Danio rerio sdhc (Succinate dehydrogenase cytochrome b560 subunit, mitochondrial)

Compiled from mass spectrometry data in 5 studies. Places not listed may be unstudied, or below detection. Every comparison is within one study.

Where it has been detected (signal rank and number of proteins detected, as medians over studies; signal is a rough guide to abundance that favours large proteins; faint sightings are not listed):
heart	#590 of 1200 (1 study)
ventricle	#1400 of 5000 (1 study)
larval trunk	#1800 of 5700 (1 study)
atrium	#2000 of 5300 (1 study)
liver	#2600 of 5200 (1 study)
PAC2 cells	#3900 of 6400 (1 study)

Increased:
day 14 (stationary phase) vs day 8 (exponential phase) — zebrafish PAC2 embryonic cell line cultured cells — 1.6× (n=4)